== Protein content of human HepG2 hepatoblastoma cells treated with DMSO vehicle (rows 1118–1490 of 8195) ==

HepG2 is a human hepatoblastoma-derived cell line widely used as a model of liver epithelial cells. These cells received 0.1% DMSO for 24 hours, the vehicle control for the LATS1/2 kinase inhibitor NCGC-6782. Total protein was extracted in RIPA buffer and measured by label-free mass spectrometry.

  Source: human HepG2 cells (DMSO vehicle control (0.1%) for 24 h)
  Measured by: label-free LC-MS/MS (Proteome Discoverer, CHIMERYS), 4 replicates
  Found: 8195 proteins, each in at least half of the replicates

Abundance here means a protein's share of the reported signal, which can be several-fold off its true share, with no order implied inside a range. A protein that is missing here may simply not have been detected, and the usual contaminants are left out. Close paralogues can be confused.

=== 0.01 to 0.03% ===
gene name	protein id	name
AARS2	Q5JTZ9	Alanine--tRNA ligase, mitochondrial
ABCB1	P08183	ATP-dependent translocase ABCB1
ABCC1	P33527	Multidrug resistance-associated protein 1
ABHD12	Q8N2K0	Lysophosphatidylserine lipase ABHD12
ACP1	P24666	Low molecular weight phosphotyrosine protein phosphatase
ACTL6A	O96019	Actin-like protein 6A
ADAM10	O14672	Disintegrin and metalloproteinase domain-containing protein 10
ADD1	P35611	Alpha-adducin
ADD3	Q9UEY8	Gamma-adducin
ADNP	Q9H2P0	Activity-dependent neuroprotector homeobox protein
AGT	P01019	Angiotensinogen
AKR1C3	P42330	Aldo-keto reductase family 1 member C3
ANP32A	P39687	Acidic leucine-rich nuclear phosphoprotein 32 family member A
AP3D1	O14617	AP-3 complex subunit delta-1
AQR	O60306	RNA helicase aquarius
ARL1	P40616	ADP-ribosylation factor-like protein 1
ARPC3	O15145	Actin-related protein 2/3 complex subunit 3
ARSB	P15848	Arylsulfatase B
ATP5PF	P18859	ATP synthase peripheral stalk subunit F6, mitochondrial
ATP6V1B2	P21281	V-type proton ATPase subunit B, brain isoform
ATP6V1C1	P21283	V-type proton ATPase subunit C 1
BAG2	O95816	BAG family molecular chaperone regulator 2
BAG6	P46379	Large proline-rich protein BAG6
BANF1	O75531	Barrier-to-autointegration factor
BLVRA	P53004	Biliverdin reductase A
BMS1	Q14692	Ribosome biogenesis protein BMS1 homolog
BOLA2	Q9H3K6	BolA-like protein 2
BPTF	Q12830	Nucleosome-remodeling factor subunit BPTF
BZW2	Q9Y6E2	eIF5-mimic protein 1
CAD	P27708	Multifunctional protein CAD
CALD1	Q05682	Caldesmon
CCDC86	Q9H6F5	Coiled-coil domain-containing protein 86
CDH2	P19022	Cadherin-2
CENPV	Q7Z7K6	Centromere protein V
CHLSN	Q9BRJ6	Protein cholesin
CLIC4	Q9Y696	Chloride intracellular channel protein 4
CLINT1	Q14677	Clathrin interactor 1
COPE	O14579	Coatomer subunit epsilon
COPZ1	P61923	Coatomer subunit zeta-1
COX20	Q5RI15	Cytochrome c oxidase assembly protein COX20, mitochondrial
COX5A	P20674	Cytochrome c oxidase subunit 5A, mitochondrial
CPT2	P23786	Carnitine O-palmitoyltransferase 2, mitochondrial
CRTAP	O75718	Cartilage-associated protein
CSNK2A2	P19784	Casein kinase II subunit alpha'
CSTF1	Q05048	Cleavage stimulation factor subunit 1
CTPS1	P17812	CTP synthase 1
CTSC	P53634	Dipeptidyl peptidase 1
CUL1	Q13616	Cullin-1
CUL3	Q13618	Cullin-3
CYFIP1	Q7L576	Cytoplasmic FMR1-interacting protein 1
CYP20A1	Q6UW02	Cytochrome P450 20A1
DAG1	Q14118	Dystroglycan 1
DAZAP1	Q96EP5	DAZ-associated protein 1
DBN1	Q16643	Drebrin
DDI2	Q5TDH0	Protein DDI1 homolog 2
DDX24	Q9GZR7	ATP-dependent RNA helicase DDX24
DDX52	Q9Y2R4	Probable ATP-dependent RNA helicase DDX52
DDX54	Q8TDD1	ATP-dependent RNA helicase DDX54
DHRS1	Q96LJ7	Dehydrogenase/reductase SDR family member 1
DHRS4	Q9BTZ2	Dehydrogenase/reductase SDR family member 4
DHX38	Q92620	Pre-mRNA-splicing factor ATP-dependent RNA helicase PRP16
DHX8	Q14562	ATP-dependent RNA helicase DHX8
DIABLO	Q9NR28	Diablo IAP-binding mitochondrial protein
DIS3	Q9Y2L1	Exosome complex exonuclease RRP44
DLG1	Q12959	Disks large homolog 1
DNAJB1	P25685	DnaJ homolog subfamily B member 1
DNAJC10	Q8IXB1	DnaJ homolog subfamily C member 10
DNAJC11	Q9NVH1	DnaJ homolog subfamily C member 11
DNAJC13	O75165	DnaJ homolog subfamily C member 13
DNM1L	O00429	Dynamin-1-like protein
DNMT1	P26358	DNA (cytosine-5)-methyltransferase 1
DNTTIP2	Q5QJE6	Deoxynucleotidyltransferase terminal-interacting protein 2
DOCK7	Q96N67	Dedicator of cytokinesis protein 7
DPM1	O60762	Dolichol-phosphate mannosyltransferase subunit 1
DSG2	Q14126	Desmoglein-2
DSTN	P60981	Destrin
DYNC1I2	Q13409	Cytoplasmic dynein 1 intermediate chain 2
EARS2	Q5JPH6	Nondiscriminating glutamyl-tRNA synthetase EARS2, mitochondrial
ECHDC1	Q9NTX5	Ethylmalonyl-CoA decarboxylase
ECPAS	Q5VYK3	Proteasome adapter and scaffold protein ECM29
EEF1E1	O43324	Eukaryotic translation elongation factor 1 epsilon-1
EHD1	Q9H4M9	EH domain-containing protein 1
EIF2A	Q9BY44	Eukaryotic translation initiation factor 2A
EIF3K	Q9UBQ5	Eukaryotic translation initiation factor 3 subunit K
EIF4A2	Q14240	Eukaryotic initiation factor 4A-II
EIF5A	P63241	Eukaryotic translation initiation factor 5A-1
EMG1	Q92979	Ribosomal RNA small subunit methyltransferase NEP1
EPB41	P11171	Protein 4.1
EPS8L2	Q9H6S3	Epidermal growth factor receptor kinase substrate 8-like protein 2
ERAL1	O75616	GTPase Era, mitochondrial
ERLIN2	O94905	Erlin-2
ESYT2	A0FGR8	Extended synaptotagmin-2
ETHE1	O95571	Persulfide dioxygenase ETHE1, mitochondrial
EXOSC2	Q13868	Exosome complex component RRP4
F11R	Q9Y624	Junctional adhesion molecule A
FADS2	O95864	Acyl-CoA 6-desaturase
FAF2	Q96CS3	FAS-associated factor 2
FKBP2	P26885	Peptidyl-prolyl cis-trans isomerase FKBP2
FKBP3	Q00688	Peptidyl-prolyl cis-trans isomerase FKBP3
FKBP9	O95302	Peptidyl-prolyl cis-trans isomerase FKBP9
FLII	Q13045	Protein flightless-1 homolog
FLOT2	Q14254	Flotillin-2
FTCD	O95954	Formimidoyltransferase-cyclodeaminase
GALK1	P51570	Galactokinase
GBF1	Q92538	Golgi-specific brefeldin A-resistance guanine nucleotide exchange factor 1
GLO1	Q04760	Lactoylglutathione lyase
GLRX3	O76003	Glutaredoxin-3
GNAI3	P08754	Guanine nucleotide-binding protein G(i) subunit alpha-3
GNB1	P62873	Guanine nucleotide-binding protein G(I)/G(S)/G(T) subunit beta-1
GOLGA2	Q08379	Golgin subfamily A member 2
GOT1	P17174	Aspartate aminotransferase, cytoplasmic
GPS1	Q13098	COP9 signalosome complex subunit 1
GRHPR	Q9UBQ7	Glyoxylate reductase/hydroxypyruvate reductase
GSR	P00390	Glutathione reductase, mitochondrial
GSTM3	P21266	Glutathione S-transferase Mu 3
GTF2F1	P35269	General transcription factor IIF subunit 1
GTF3C4	Q9UKN8	General transcription factor 3C polypeptide 4
H1-10	Q92522	Histone H1.10
HDGF	P51858	Hepatoma-derived growth factor
HINT1	P49773	Adenosine 5'-monophosphoramidase HINT1
HMGCS1	Q01581	Hydroxymethylglutaryl-CoA synthase, cytoplasmic
HNMT	P50135	Histamine N-methyltransferase
HNRNPH2	P55795	Heterogeneous nuclear ribonucleoprotein H2
HNRNPLL	Q8WVV9	Heterogeneous nuclear ribonucleoprotein L-like
HPD	P32754	4-hydroxyphenylpyruvate dioxygenase
HSDL1	Q3SXM5	Inactive hydroxysteroid dehydrogenase-like protein 1
IDE	P14735	Insulin-degrading enzyme
IDH3A	P50213	Isocitrate dehydrogenase [NAD] subunit alpha, mitochondrial
IGSF1	Q8N6C5	Immunoglobulin superfamily member 1
IMP4	Q96G21	U3 small nucleolar ribonucleoprotein protein IMP4
IPO9	Q96P70	Importin-9
ITPR3	Q14573	Inositol 1,4,5-trisphosphate-gated calcium channel ITPR3
JUP	P14923	Junction plakoglobin
KDM1A	O60341	Lysine-specific histone demethylase 1A
KIF15	Q9NS87	Kinesin-like protein KIF15
LARP7	Q4G0J3	La-related protein 7
LARS2	Q15031	Leucine--tRNA ligase, mitochondrial
LAS1L	Q9Y4W2	Ribosomal biogenesis protein LAS1L
LMAN2L	Q9H0V9	VIP36-like protein
LRBA	P50851	Lipopolysaccharide-responsive and beige-like anchor protein
LRPAP1	P30533	Alpha-2-macroglobulin receptor-associated protein
LUC7L3	O95232	Luc7-like protein 3
LUZP1	Q86V48	Leucine zipper protein 1
LYPLA1	O75608	Acyl-protein thioesterase 1
LYZ	P61626	Lysozyme C
MAGT1	Q9H0U3	Dolichyl-diphosphooligosaccharide--protein glycosyltransferase subunit MAGT1
MAPK1	P28482	Mitogen-activated protein kinase 1
MARS2	Q96GW9	Methionine--tRNA ligase, mitochondrial
MCCC1	Q96RQ3	Methylcrotonoyl-CoA carboxylase subunit alpha, mitochondrial
MIA3	Q5JRA6	Transport and Golgi organization protein 1 homolog
MPC2	O95563	Mitochondrial pyruvate carrier 2
MPDU1	O75352	Mannose-P-dolichol utilization defect 1 protein
MRPL12	P52815	Large ribosomal subunit protein bL12m
MRPL13	Q9BYD1	Large ribosomal subunit protein uL13m
MRPL2	Q5T653	Large ribosomal subunit protein uL2m
MRPL28	Q13084	Large ribosomal subunit protein bL28m
MRPL38	Q96DV4	Large ribosomal subunit protein mL38
MRPL9	Q9BYD2	Large ribosomal subunit protein bL9m
MRPS15	P82914	Small ribosomal subunit protein uS15m
MRPS18B	Q9Y676	Small ribosomal subunit protein mS40
MRPS2	Q9Y399	Small ribosomal subunit protein uS2m
MRPS28	Q9Y2Q9	Small ribosomal subunit protein bS1m
MRPS30	Q9NP92	Large ribosomal subunit protein mL65
MRPS31	Q92665	Small ribosomal subunit protein mS31
MRPS34	P82930	Small ribosomal subunit protein mS34
MRPS35	P82673	Small ribosomal subunit protein mS35
MRTO4	Q9UKD2	mRNA turnover protein 4 homolog
MTA2	O94776	Metastasis-associated protein MTA2
MYDGF	Q969H8	Myeloid-derived growth factor
MYH14	Q7Z406	Myosin-14
MYL6	P60660	Myosin light polypeptide 6
MYLK	Q15746	Myosin light chain kinase, smooth muscle
NAA15	Q9BXJ9	N-alpha-acetyltransferase 15, NatA auxiliary subunit
NACA	E9PAV3	Nascent polypeptide-associated complex subunit alpha, muscle-specific form
NAP1L1	P55209	Nucleosome assembly protein 1-like 1
NAP1L4	Q99733	Nucleosome assembly protein 1-like 4
NCAPD2	Q15021	Condensin complex subunit 1
NCBP1	Q09161	Nuclear cap-binding protein subunit 1
NCKAP1	Q9Y2A7	Nck-associated protein 1
NDUFA12	Q9UI09	NADH dehydrogenase [ubiquinone] 1 alpha subcomplex subunit 12
NDUFA6	P56556	NADH dehydrogenase [ubiquinone] 1 alpha subcomplex subunit 6
NDUFA8	P51970	NADH dehydrogenase [ubiquinone] 1 alpha subcomplex subunit 8
NDUFAB1	O14561	Acyl carrier protein, mitochondrial
NDUFAF7	Q7L592	Protein arginine methyltransferase NDUFAF7, mitochondrial
NDUFS7	O75251	NADH dehydrogenase [ubiquinone] iron-sulfur protein 7, mitochondrial
NDUFV2	P19404	NADH dehydrogenase [ubiquinone] flavoprotein 2, mitochondrial
NID1	P14543	Nidogen-1
NIFK	Q9BYG3	MKI67 FHA domain-interacting nucleolar phosphoprotein
NLN	Q9BYT8	Neurolysin, mitochondrial
NMT1	P30419	Glycylpeptide N-tetradecanoyltransferase 1
NOC4L	Q9BVI4	Nucleolar complex protein 4 homolog
NOL10	Q9BSC4	Nucleolar protein 10
NOL6	Q9H6R4	Nucleolar protein 6
NOP14	P78316	Nucleolar protein 14
NSDHL	Q15738	Sterol-4-alpha-carboxylate 3-dehydrogenase, decarboxylating
NSFL1C	Q9UNZ2	NSFL1 cofactor p47
NUCB1	Q02818	Nucleobindin-1
NUCB2	P80303	Nucleobindin-2
NUP188	Q5SRE5	Nucleoporin NUP188
NUP54	Q7Z3B4	Nucleoporin p54
NUP85	Q9BW27	Nuclear pore complex protein Nup85
NUTF2	P61970	Nuclear transport factor 2
OS9	Q13438	Protein OS-9
PACSIN3	Q9UKS6	Protein kinase C and casein kinase substrate in neurons protein 3
PAF1	Q8N7H5	RNA polymerase II-associated factor 1 homolog
PAH	P00439	Phenylalanine-4-hydroxylase
PAK2	Q13177	Serine/threonine-protein kinase PAK 2
PALS1	Q8N3R9	Protein PALS1
PAPSS1	O43252	Bifunctional 3'-phosphoadenosine 5'-phosphosulfate synthase 1
PARN	O95453	Poly(A)-specific ribonuclease PARN
PBRM1	Q86U86	Protein polybromo-1
PCM1	Q15154	Pericentriolar material 1 protein
PCMT1	P22061	Protein-L-isoaspartate(D-aspartate) O-methyltransferase
PDF	Q9HBH1	Peptide deformylase, mitochondrial
PDPR	Q8NCN5	Pyruvate dehydrogenase phosphatase regulatory subunit, mitochondrial
PES1	O00541	Pescadillo homolog
PGM2	Q96G03	Phosphopentomutase
PGRMC1	O00264	Membrane-associated progesterone receptor component 1
PGRMC2	O15173	Membrane-associated progesterone receptor component 2
PHF3	Q92576	PHD finger protein 3
PIGS	Q96S52	GPI-anchor transamidase component PIGS
PIGT	Q969N2	GPI-anchor transamidase component PIGT
PIGU	Q9H490	GPI-anchor transamidase component PIGU
PITRM1	Q5JRX3	Presequence protease, mitochondrial
PMM2	O15305	Phosphomannomutase 2
PNP	P00491	Purine nucleoside phosphorylase
POFUT1	Q9H488	GDP-fucose protein O-fucosyltransferase 1
POLR1A	O95602	DNA-directed RNA polymerase I subunit RPA1
POLR1C	O15160	DNA-directed RNA polymerases I and III subunit RPAC1
PPA2	Q9H2U2	Inorganic pyrophosphatase 2, mitochondrial
PPID	Q08752	Peptidyl-prolyl cis-trans isomerase D
PPIL1	Q9Y3C6	Peptidyl-prolyl cis-trans isomerase-like 1
PPP1R12A	O14974	Protein phosphatase 1 regulatory subunit 12A
PRCP	P42785	Lysosomal Pro-X carboxypeptidase
PREB	Q9HCU5	Guanine nucleotide-exchange factor SEC12
PRKAR1A	P10644	cAMP-dependent protein kinase type I-alpha regulatory subunit
PRKAR2A	P13861	cAMP-dependent protein kinase type II-alpha regulatory subunit
PRORP	O15091	Mitochondrial ribonuclease P catalytic subunit
PRP4K	Q13523	Serine/threonine-protein kinase PRP4 homolog
PRPF3	O43395	U4/U6 small nuclear ribonucleoprotein Prp3
PRPF31	Q8WWY3	U4/U6 small nuclear ribonucleoprotein Prp31
PRPF4	O43172	U4/U6 small nuclear ribonucleoprotein Prp4
PSMA1	P25786	Proteasome subunit alpha type-1
PSMA5	P28066	Proteasome subunit alpha type-5
PSMA6	P60900	Proteasome subunit alpha type-6
PSMD14	O00487	26S proteasome non-ATPase regulatory subunit 14
PSMD7	P51665	26S proteasome non-ATPase regulatory subunit 7
PSMD8	P48556	26S proteasome non-ATPase regulatory subunit 8
PSMF1	Q92530	Proteasome inhibitor PI31 subunit
PSPH	P78330	Phosphoserine phosphatase
PTRH2	Q9Y3E5	Peptidyl-tRNA hydrolase 2, mitochondrial
PUM3	Q15397	Pumilio homolog 3
PWP2	Q15269	Periodic tryptophan protein 2 homolog
QDPR	P09417	Dihydropteridine reductase
QSOX2	Q6ZRP7	Sulfhydryl oxidase 2
RAB18	Q9NP72	Ras-related protein Rab-18
RAB21	Q9UL25	Ras-related protein Rab-21
RAB32	Q13637	Ras-related protein Rab-32
RAB5C	P51148	Ras-related protein Rab-5C
RAC1	P63000	Ras-related C3 botulinum toxin substrate 1
RAD21	O60216	Double-strand-break repair protein rad21 homolog
RARS2	Q5T160	Probable arginine--tRNA ligase, mitochondrial
RAVER1	Q8IY67	Ribonucleoprotein PTB-binding 1
RBBP7	Q16576	Histone-binding protein RBBP7
RBM10	P98175	RNA-binding protein 10
RBM15	Q96T37	RNA-binding protein 15
RBM28	Q9NW13	RNA-binding protein 28
RBM8A	Q9Y5S9	RNA-binding protein 8A
RCN2	Q14257	Reticulocalbin-2
RETSAT	Q6NUM9	All-trans-retinol 13,14-reductase
RFC3	P40938	Replication factor C subunit 3
RFC4	P35249	Replication factor C subunit 4
RFC5	P40937	Replication factor C subunit 5
RHOT2	Q8IXI1	Mitochondrial Rho GTPase 2
RNF213	Q63HN8	E3 ubiquitin-protein ligase RNF213
RNPEP	Q9H4A4	Aminopeptidase B
ROMO1	P60602	Reactive oxygen species modulator 1
RPA1	P27694	Replication protein A 70 kDa DNA-binding subunit
RPS23	P62266	Small ribosomal subunit protein uS12
RPS27	P42677	Small ribosomal subunit protein eS27
RPS27L	Q71UM5	Ribosomal protein eS27-like
RPS4Y1	P22090	Small ribosomal subunit protein eS4, Y isoform 1
RRM1	P23921	Ribonucleoside-diphosphate reductase large subunit
RRP1	P56182	Ribosomal RNA processing protein 1 homolog A
SACM1L	Q9NTJ5	Phosphatidylinositol-3-phosphatase SAC1
SAFB2	Q14151	Scaffold attachment factor B2
SAMHD1	Q9Y3Z3	Deoxynucleoside triphosphate triphosphohydrolase SAMHD1
SAP18	O00422	Histone deacetylase complex subunit SAP18
SARNP	P82979	SAP domain-containing ribonucleoprotein
SARS1	P49591	Serine--tRNA ligase, cytoplasmic
SART3	Q15020	Spliceosome associated factor 3, U4/U6 recycling protein
SCAF11	Q99590	Protein SCAF11
SCCPDH	Q8NBX0	Saccharopine dehydrogenase-like oxidoreductase
SEC23IP	Q9Y6Y8	SEC23-interacting protein
SEC24D	O94855	Protein transport protein Sec24D
SERPINA3	P01011	Alpha-1-antichymotrypsin
SF3A2	Q15428	Splicing factor 3A subunit 2
SF3B6	Q9Y3B4	Splicing factor 3B subunit 6
SGPL1	O95470	Sphingosine-1-phosphate lyase 1
SIN3A	Q96ST3	Paired amphipathic helix protein Sin3a
SLC25A15	Q9Y619	Mitochondrial ornithine transporter 1
SLC25A24	Q6NUK1	Mitochondrial adenyl nucleotide antiporter SLC25A24
SLC25A4	P12235	ADP/ATP translocase 1
SMARCA4	P51532	SWI/SNF-related matrix-associated actin-dependent regulator of chromatin subfamily A member 4
SMARCC1	Q92922	SWI/SNF complex subunit SMARCC1
SMC4	Q9NTJ3	Structural maintenance of chromosomes protein 4
SMPD4	Q9NXE4	Sphingomyelin phosphodiesterase 4
SNRPE	P62304	Small nuclear ribonucleoprotein E
SNRPF	P62306	Small nuclear ribonucleoprotein F
SNX2	O60749	Sorting nexin-2
SNX5	Q9Y5X3	Sorting nexin-5
SNX6	Q9UNH7	Sorting nexin-6
SOD1	P00441	Superoxide dismutase [Cu-Zn]
SPATA20	Q8TB22	Spermatogenesis-associated protein 20
SPCS3	P61009	Signal peptidase complex subunit 3
SQOR	Q9Y6N5	Sulfide:quinone oxidoreductase, mitochondrial
SRC	P12931	Proto-oncogene tyrosine-protein kinase Src
SRSF5	Q13243	Serine/arginine-rich splicing factor 5
SSR3	Q9UNL2	Translocon-associated protein subunit gamma
STMN1	P16949	Stathmin
SUGP2	Q8IX01	SURP and G-patch domain-containing protein 2
SUN2	Q9UH99	SUN domain-containing protein 2
SUPT5H	O00267	Transcription elongation factor SPT5
SUPV3L1	Q8IYB8	ATP-dependent RNA helicase SUPV3L1, mitochondrial
SYNE2	Q8WXH0	Nesprin-2
TACO1	Q9BSH4	Translational activator of cytochrome c oxidase 1
TCAF1	Q9Y4C2	TRPM8 channel-associated factor 1
TEX10	Q9NXF1	Testis-expressed protein 10
TFAM	Q00059	Transcription factor A, mitochondrial
TFB2M	Q9H5Q4	Dimethyladenosine transferase 2, mitochondrial
THEM6	Q8WUY1	Protein THEM6
THOC1	Q96FV9	THO complex subunit 1
TMCO1	Q9UM00	Calcium load-activated calcium channel
TMED4	Q7Z7H5	Transmembrane emp24 domain-containing protein 4
TMEM33	P57088	Transmembrane protein 33
TOR1AIP1	Q5JTV8	Torsin-1A-interacting protein 1
TP53BP1	Q12888	TP53-binding protein 1
TPM3	P06753	Tropomyosin alpha-3 chain
TPM4	P67936	Tropomyosin alpha-4 chain
TPP1	O14773	Tripeptidyl-peptidase 1
TPT1	P13693	Translationally-controlled tumor protein
TRIM25	Q14258	E3 ubiquitin/ISG15 ligase TRIM25
TRRAP	Q9Y4A5	Transformation/transcription domain-associated protein
TTLL12	Q14166	Tubulin--tyrosine ligase-like protein 12
TWF2	Q6IBS0	Twinfilin-2
TXN	P10599	Thioredoxin
TXNL1	O43396	Thioredoxin-like protein 1
U2AF1	Q01081	Splicing factor U2AF 35 kDa subunit
UBE2I	P63279	SUMO-conjugating enzyme UBC9
UBE2L3	P68036	Ubiquitin-conjugating enzyme E2 L3
UBE2O	Q9C0C9	(E3-independent) E2 ubiquitin-conjugating enzyme
UHRF1	Q96T88	E3 ubiquitin-protein ligase UHRF1
UMPS	P11172	Uridine 5'-monophosphate synthase
UNC45A	Q9H3U1	Protein unc-45 homolog A
UTP4	Q969X6	U3 small nucleolar RNA-associated protein 4 homolog
VAPA	Q9P0L0	Vesicle-associated membrane protein-associated protein A
VARS2	Q5ST30	Valine--tRNA ligase, mitochondrial
VIRMA	Q69YN4	Protein virilizer homolog
VPS26A	O75436	Vacuolar protein sorting-associated protein 26A
WDR3	Q9UNX4	WD repeat-containing protein 3
WDR36	Q8NI36	WD repeat-containing protein 36
WDR46	O15213	WD repeat-containing protein 46
WDR75	Q8IWA0	WD repeat-containing protein 75
WDR77	Q9BQA1	Methylosome protein WDR77
XPO7	Q9UIA9	Exportin-7
YLPM1	P49750	YLP motif-containing protein 1
YME1L1	Q96TA2	ATP-dependent zinc metalloprotease YME1L1
ZC3H11A	O75152	Zinc finger CCCH domain-containing protein 11A
ZC3HAV1	Q7Z2W4	Zinc finger CCCH-type antiviral protein 1
ZCCHC3	Q9NUD5	Zinc finger CCHC domain-containing protein 3
ZNF326	Q5BKZ1	DBIRD complex subunit ZNF326
ZNFX1	Q9P2E3	NFX1-type zinc finger-containing protein 1
ZW10	O43264	Centromere/kinetochore protein zw10 homolog